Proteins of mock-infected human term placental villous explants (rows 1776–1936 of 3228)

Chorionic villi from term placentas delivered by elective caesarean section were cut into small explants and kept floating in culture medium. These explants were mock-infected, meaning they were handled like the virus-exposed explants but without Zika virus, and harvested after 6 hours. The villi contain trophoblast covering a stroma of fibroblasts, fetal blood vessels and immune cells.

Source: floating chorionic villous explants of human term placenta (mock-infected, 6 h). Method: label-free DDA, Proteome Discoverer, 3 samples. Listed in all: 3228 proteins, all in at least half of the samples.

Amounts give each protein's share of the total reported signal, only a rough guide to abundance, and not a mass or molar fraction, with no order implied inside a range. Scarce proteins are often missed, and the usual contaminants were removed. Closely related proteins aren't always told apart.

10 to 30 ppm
AAK1
ABCD1
ABHD10
ABHD14B
ACOX3
ADD3
ADGRE5
ADRM1
AMFR
ANK2
AP3M1
APOD
ARPC5L
ATAD1
ATP6V1H
BAG6
C1QC
CCT6B
CD2AP
CDV3
CHID1
CHMP6
CISD2
CLIC3
COL3A1
COPS2
CPSF7
CRYBG1
CTNNBL1
DCTN3
DCTN4
DDX19A
DDX21
DDX42
DIAPH2
DNAJC11
DPP3
DSC2
DTYMK
EGFL7
EIF3K
EMC10
EMC2
EMC7
ENG
EPS15L1
EPS8L2
ERGIC3
ETF1
EXOC8
FBLIM1
FXR1
G3BP2
GAR1
GCLM
GFM1
GPAA1
GPD1L
GRAMD2B
H6PD
HBE1
HLA-C
HM13
HMGCL
HPX
HSPH1
HYCC1
KNG1
LANCL1
LETM1
LGALS3BP
LIG3
LSM12
LSM4
LTA4H
MACROD1
MAGEA10
MATN2
MCTS1
MMGT1
MTARC2
NAGA
NDUFB3
NEDD8
NFATC2
NHLRC2
NME1
NMES1
NPTN
NSDHL
NUDC
NUMB
NUP85
ODR4
OSBP
PABPC4L
PAFAH1B1
PCCA
PDS5B
PEAK1
PFAS
PGM3
PHPT1
PIGS
PIN1
PMPCA
PMPCB
PON2
PRMT1
PRP4K
PRPF31
PRPS1
PSMB8
PSMD10
PSMD9
PSMF1
PTGS1
PUM1
PYGB
PYGL
RAB3B
RAB8B
RBBP4
RBM4
RHOT1
ROCK1
RPIA
RPL36AL
RTN3
SART1
SEC24A
SEC24B
SEMA3B
SIGLEC1
SKIC3
SKP1
SLC26A2
SLK
SNRPA
SNRPE
SNX18
STK26
STX11
SYNGR3
SYNJ2BP
TARS1
TCOF1
TEAD3
TIMM44
TIMM9
TMEM120A
TMEM245
TMEM40
TSG101
TWF2
U2SURP
UBE2M
WASHC5
WDR5
ZNF207
ZRANB2